== Mus musculus Zinc finger protein 809 (Zfp809) ==

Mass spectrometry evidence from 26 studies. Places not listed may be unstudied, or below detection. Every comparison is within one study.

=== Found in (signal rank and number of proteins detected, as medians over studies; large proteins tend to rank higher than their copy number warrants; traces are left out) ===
calvaria  no. 800 of 4600 (1 study)
forearm bone  no. 1200 of 6400 (1 study)
pelvis  no. 1300 of 6100 (1 study)
femur  no. 1600 of 6200 (1 study)
NIH-3T3 cells  no. 3600 of 6800 (1 study)
embryonic stem cells  no. 3600 of 6200 (10 studies, middle half 3200 to 3600)
pluripotent stem cells  no. 4000 of 7000 (1 study)
Th2 cells  no. 4100 of 7200 (1 study)
CGR8 cells  no. 3900 of 6000 (1 study)
gastruloids  no. 3800 of 5500 (1 study)
CD4+ T cells  no. 4600 of 7500 (2 studies, 3700 to 5400)
microglia  no. 4900 of 7000 (1 study)
thymus  no. 5400 of 8000 (1 study)
testis  no. 5900 of 8600 (1 study)
embryonic fibroblasts  no. 6100 of 8800 (1 study)

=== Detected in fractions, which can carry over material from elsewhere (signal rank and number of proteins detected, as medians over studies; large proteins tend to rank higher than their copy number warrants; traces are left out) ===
embryonic stem cells, chromatin  no. 1700 of 7900 (1 study)

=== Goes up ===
anti-CD40 + IL-4 (40 h) vs naive [B cells purified from lymph nodes of adult C57BL/6 mice]: 4.6-fold (n=3)
anti-IgM + IL-4 (40 h) vs naive [B cells purified from lymph nodes of adult C57BL/6 mice]: 2.2-fold (n=3)
CpG vs mock [MutuDC dendritic cell line from mouse]: 1.5-fold (n=3)

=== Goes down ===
activated vs naive [primary B cells from mouse lymph nodes]: 4.2-fold (n=3)
LPS and IL-4 (24 h) vs naive [CD19+ B cells sorted from lymph nodes of adult C57BL/6 mice]: 1.6-fold (n=3)
48 h of epiblast-like cell induction vs untreated [mouse embryonic stem cells (E14TG2a) differentiated towards epiblast-like cells]: 1.6-fold (n=4)
72 h of epiblast-like cell induction vs untreated [mouse embryonic stem cells (E14TG2a) differentiated towards epiblast-like cells]: 1.9-fold (n=4)
serum/LIF steady state vs 2iL ground state [mouse E14Tg2a embryonic stem cells]: 1.9-fold (n=3)
2iL to serum/LIF for 1 day vs 2iL [mouse E14Tg2a embryonic stem cells]: quantified only in 2iL ground state (n=3)
72 h vs 0 h [mouse embryonic stem cell-derived gastruloids]: 1.7-fold (n=3)
96 h vs 0 h [mouse embryonic stem cell-derived gastruloids]: 1.5-fold (n=3)
120 h vs 0 h [mouse embryonic stem cell-derived gastruloids]: 1.8-fold (n=3)
zygotene vs leptotene spermatocytes [sorted male germ cells from mouse testis]: 1.8-fold (n=3)